## Pseudomonas aeruginosa PA4154 – SH3b domain-containing protein [Q9HWM7]

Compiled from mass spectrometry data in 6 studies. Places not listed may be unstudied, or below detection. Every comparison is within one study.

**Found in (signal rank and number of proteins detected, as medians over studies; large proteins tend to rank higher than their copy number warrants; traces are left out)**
- cultured cells (Pseudomonas aeruginosa with Pseudomonas phage WCHPA-P1) [#740 of 3400 (1 study)]
- cultured cells [#1400 of 3300 (5 studies, 1300 to 2200)]
- cultured cells (Pseudomonas aeruginosa with Pseudomonas phage phiKZ) [#1600 of 3300 (1 study)]

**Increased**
- Pseudomonas aeruginosa clinical isolate LESB58 grown in cation-adjusted Mueller-Hinton broth; carbenicillin (4 h) vs untreated 4 h control: 18x (n=4)
- Pseudomonas aeruginosa clinical isolate LESB58 grown in cation-adjusted Mueller-Hinton broth; piperacillin (4 h) vs untreated 4 h control: 1.6x (n=4)
- Pseudomonas aeruginosa cultured in LB medium to early stationary phase; oxaborole-resistant mutant 11 vs wild type: 1.7x (n=4)

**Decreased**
- Pseudomonas aeruginosa clinical isolate LESB58 grown in cation-adjusted Mueller-Hinton broth; hydrogen peroxide (2 h) vs untreated 2 h control: 6.9x (n=4)